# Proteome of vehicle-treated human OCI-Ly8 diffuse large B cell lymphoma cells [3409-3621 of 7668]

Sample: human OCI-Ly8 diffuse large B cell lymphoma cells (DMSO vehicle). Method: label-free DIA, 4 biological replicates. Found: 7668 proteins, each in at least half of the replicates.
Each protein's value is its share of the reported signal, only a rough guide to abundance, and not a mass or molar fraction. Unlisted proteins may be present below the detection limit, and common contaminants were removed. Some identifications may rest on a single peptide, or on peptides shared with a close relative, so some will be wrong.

* SLC43A1 [O75387]: 21 ppm
* SLC4A1AP [Q9BWU0]: 21 ppm
* GTF3C3 [Q9Y5Q9]: 21 ppm
* BORCS6 [Q96GS4]: 21 ppm
* HSD17B7 [P56937]: 21 ppm
* CDCA7L [Q96GN5]: 21 ppm
* TMEM106B [Q9NUM4]: 21 ppm
* TUBGCP3 [Q96CW5]: 21 ppm
* FLI1 [Q01543]: 21 ppm
* RMDN1 [Q96DB5]: 21 ppm
* MIS12 [Q9H081]: 21 ppm, seen in 3 of 4
* AAMDC [Q9H7C9]: 21 ppm
* PPWD1 [Q96BP3]: 21 ppm
* LZIC [Q8WZA0]: 21 ppm
* MID1IP1 [Q9NPA3]: 21 ppm
* TOMM22 [Q9NS69]: 21 ppm
* PAG1 [Q9NWQ8]: 21 ppm
* LXN [Q9BS40]: 21 ppm
* DHRS7 [Q9Y394]: 21 ppm
* STK17B [O94768]: 21 ppm
* LAMTOR2 [Q9Y2Q5]: 21 ppm
* ARL1 [P40616]: 21 ppm
* GINS4 [Q9BRT9]: 21 ppm
* GRN [P28799]: 21 ppm
* MPHOSPH8 [Q99549]: 21 ppm
* BCL2 [P10415]: 21 ppm
* GOSR1 [O95249]: 21 ppm
* LCMT1 [Q9UIC8]: 21 ppm
* DGLUCY [Q7Z3D6]: 21 ppm
* GTF2E2 [P29084]: 21 ppm
* EARS2 [Q5JPH6]: 21 ppm
* NDUFA7 [O95182]: 21 ppm
* DYNC1LI2 [O43237]: 21 ppm
* ARMT1 [Q9H993]: 21 ppm
* GTF3C5 [Q9Y5Q8]: 21 ppm
* URB1 [O60287]: 21 ppm
* LAGE3 [Q14657]: 21 ppm
* CYRIA [Q9H0Q0]: 21 ppm
* GNL1 [P36915]: 21 ppm
* NAA16 [Q6N069]: 21 ppm
* PRIM1 [P49642]: 21 ppm
* TMEM41A [Q96HV5]: 21 ppm
* TIMM29 [Q9BSF4]: 21 ppm
* RUBCNL/RUBCN [Q9H714]: 21 ppm
* PUS3 [Q9BZE2]: 21 ppm
* ICAM3 [P32942]: 21 ppm
* PARP4 [Q9UKK3]: 21 ppm
* SHOC2 [Q9UQ13]: 21 ppm
* SEPTIN1 [Q8WYJ6]: 21 ppm
* CNOT3 [O75175]: 21 ppm
* GAK [O14976]: 21 ppm
* MCU [Q8NE86]: 21 ppm
* LRRC58 [Q96CX6]: 21 ppm
* ZNF316 [A6NFI3]: 21 ppm
* VPS52 [Q8N1B4]: 21 ppm
* HSF1 [Q00613]: 21 ppm
* BET1L [Q9NYM9]: 21 ppm
* ARL2BP [Q9Y2Y0]: 21 ppm
* WASF1 [Q92558]: 21 ppm
* CDK7 [P50613]: 21 ppm
* SRA1 [Q9HD15]: 21 ppm
* TMEM43 [Q9BTV4]: 21 ppm
* GGT1 [P19440]: 20 ppm
* CCDC174 [Q6PII3]: 20 ppm
* SENP7 [Q9BQF6]: 20 ppm
* ANKRD13A [Q8IZ07]: 20 ppm
* PAAF1 [Q9BRP4]: 20 ppm
* KDELR2/KDELR1 [P33947]: 20 ppm
* CHCHD6 [Q9BRQ6]: 20 ppm
* HACL1 [Q9UJ83]: 20 ppm
* UTP25 [Q68CQ4]: 20 ppm
* S100A13 [Q99584]: 20 ppm
* CHAC2 [Q8WUX2]: 20 ppm
* PRRC2B [Q5JSZ5]: 20 ppm
* EIF1/EIF1B [P41567]: 20 ppm
* FAM118B [Q9BPY3]: 20 ppm
* CSNK1D/CSNK1E [P48730]: 20 ppm
* DERPC [P0CG12]: 20 ppm
* HTT [P42858]: 20 ppm
* DEF6 [Q9H4E7]: 20 ppm
* OXR1 [Q8N573]: 20 ppm
* STARD7 [Q9NQZ5]: 20 ppm
* ORC3 [Q9UBD5]: 20 ppm
* YIPF4 [Q9BSR8]: 20 ppm
* GTF2A2 [P52657]: 20 ppm
* WIZ [O95785]: 20 ppm
* ESYT2 [A0FGR8]: 20 ppm
* TATDN1 [Q6P1N9]: 20 ppm
* RAF1/ARAF/BRAF [P04049]: 20 ppm
* PLOD3 [O60568]: 20 ppm
* SAP130 [Q9H0E3]: 20 ppm
* SKIC2 [Q15477]: 20 ppm
* CCDC88A [Q3V6T2]: 20 ppm
* SERPINF1 [P36955]: 20 ppm
* NDUFB9 [Q9Y6M9]: 20 ppm
* SEM1 [P60896]: 20 ppm
* CTPS2 [Q9NRF8]: 20 ppm
* BOD1L1 [Q8NFC6]: 20 ppm
* NME6 [O75414]: 20 ppm
* EIF2D [P41214]: 20 ppm
* ZMYND8 [Q9ULU4]: 20 ppm
* PI4K2A [Q9BTU6]: 20 ppm
* GNPNAT1 [Q96EK6]: 20 ppm
* MT-ND4 [P03905]: 20 ppm
* TLK2/TLK1 [Q86UE8]: 20 ppm
* PPIE [Q9UNP9]: 20 ppm
* SLX9 [Q9NSI2]: 20 ppm
* PLOD1 [Q02809]: 20 ppm
* PAXBP1 [Q9Y5B6]: 20 ppm
* ANAPC5 [Q9UJX4]: 20 ppm
* ARFGAP3 [Q9NP61]: 20 ppm
* LDAH [Q9H6V9]: 20 ppm
* HSH2D [Q96JZ2]: 20 ppm
* NUP42 [O15504]: 20 ppm
* MAP7D3 [Q8IWC1]: 20 ppm
* LGALS1 [P09382]: 20 ppm
* HMGCL/HMGCLL1 [P35914]: 20 ppm
* SLC1A4 [P43007]: 20 ppm
* ZKSCAN8 [Q15776]: 20 ppm
* ORC2 [Q13416]: 20 ppm
* ATP13A1 [Q9HD20]: 20 ppm
* SLC43A2 [Q8N370]: 20 ppm
* PHPT1 [Q9NRX4]: 20 ppm
* SHPK [Q9UHJ6]: 20 ppm
* MYO5A [Q9Y4I1]: 20 ppm
* VPS16 [Q9H269]: 20 ppm
* BLOC1S3 [Q6QNY0]: 20 ppm
* CAPN7 [Q9Y6W3]: 20 ppm
* PPP2R5E [Q16537]: 20 ppm
* UBP1 [Q9NZI7]: 20 ppm
* ELP2 [Q6IA86]: 20 ppm
* CDCA2 [Q69YH5]: 20 ppm
* C17orf75 [Q9HAS0]: 20 ppm
* MRI1 [Q9BV20]: 20 ppm
* CABIN1 [Q9Y6J0]: 20 ppm
* EXOC8 [Q8IYI6]: 20 ppm
* CHMP1B [Q7LBR1]: 20 ppm
* CYB5R4 [Q7L1T6]: 20 ppm
* SKP2 [Q13309]: 20 ppm
* SAMD9 [Q5K651]: 20 ppm
* GXYLT1 [Q4G148]: 19 ppm
* MTO1 [Q9Y2Z2]: 19 ppm
* PURB [Q96QR8]: 19 ppm
* EEFSEC [P57772]: 19 ppm
* RABGGTA [Q92696]: 19 ppm
* VIRMA [Q69YN4]: 19 ppm
* PDLIM7 [Q9NR12]: 19 ppm
* ASH2L [Q9UBL3]: 19 ppm
* FAM98B [Q52LJ0]: 19 ppm
* NUCB2 [P80303]: 19 ppm
* UTP23 [Q9BRU9]: 19 ppm
* MBD2 [Q9UBB5]: 19 ppm
* GSK3B [P49841]: 19 ppm
* ZC3H8 [Q8N5P1]: 19 ppm
* ATG7 [O95352]: 19 ppm
* OGT [O15294]: 19 ppm
* CNPY3 [Q9BT09]: 19 ppm
* CREG1 [O75629]: 19 ppm
* TRAPPC4 [Q9Y296]: 19 ppm
* ORAI2 [Q96SN7]: 19 ppm
* KCMF1 [Q9P0J7]: 19 ppm
* TIFA [Q96CG3]: 19 ppm
* RECQL4 [O94761]: 19 ppm
* MED1 [Q15648]: 19 ppm
* ANAPC10 [Q9UM13]: 19 ppm
* TBC1D5 [Q92609]: 19 ppm
* ETS1 [P14921]: 19 ppm
* CDYL [Q9Y232]: 19 ppm
* MAP4K5 [Q9Y4K4]: 19 ppm
* FIBP [O43427]: 19 ppm
* SIPA1 [Q96FS4]: 19 ppm
* SMAD5/SMAD1 [Q99717]: 19 ppm
* SPG21 [Q9NZD8]: 19 ppm
* LRRC14B [A6NHZ5]: 19 ppm
* DHRS7B [Q6IAN0]: 19 ppm
* TMT1A [Q9H8H3]: 19 ppm
* RABGEF1 [Q9UJ41]: 19 ppm
* ECD [O95905]: 19 ppm
* IGSF8 [Q969P0]: 19 ppm
* ARHGAP35 [Q9NRY4]: 19 ppm
* PIK3R1 [P27986]: 19 ppm
* KIF23 [Q02241]: 19 ppm
* EXOC4 [Q96A65]: 19 ppm
* DVL1/DVL1P1 [O14640]: 19 ppm
* FXR2 [P51116]: 19 ppm
* SLMAP [Q14BN4]: 19 ppm
* TCF4 [P15884]: 19 ppm
* CLASRP [Q8N2M8]: 19 ppm
* TBC1D13 [Q9NVG8]: 19 ppm
* HPDL [Q96IR7]: 19 ppm
* PRIM2 [P49643]: 19 ppm
* ANKRD28 [O15084]: 19 ppm
* MSI2/MSI1 [Q96DH6]: 19 ppm
* AEBP2 [Q6ZN18]: 19 ppm
* MPG [P29372]: 19 ppm
* MYOF [Q9NZM1]: 19 ppm
* TOP3A [Q13472]: 19 ppm
* KLHL14 [Q9P2G3]: 19 ppm
* UBIAD1 [Q9Y5Z9]: 19 ppm
* RCN2 [Q14257]: 19 ppm
* PPP4R2 [Q9NY27]: 19 ppm
* SLC30A7 [Q8NEW0]: 19 ppm
* PIK3R4 [Q99570]: 19 ppm
* ARL6IP4 [Q66PJ3]: 19 ppm
* TNPO2 [O14787]: 19 ppm
* PIGK [Q92643]: 19 ppm
* ATPAF2 [Q8N5M1]: 19 ppm
* RNF149 [Q8NC42]: 19 ppm
* VAV2 [P52735]: 19 ppm
* FBXO22 [Q8NEZ5]: 19 ppm
* POFUT1 [Q9H488]: 19 ppm
* TUBGCP6 [Q96RT7]: 19 ppm
* GINS1 [Q14691]: 19 ppm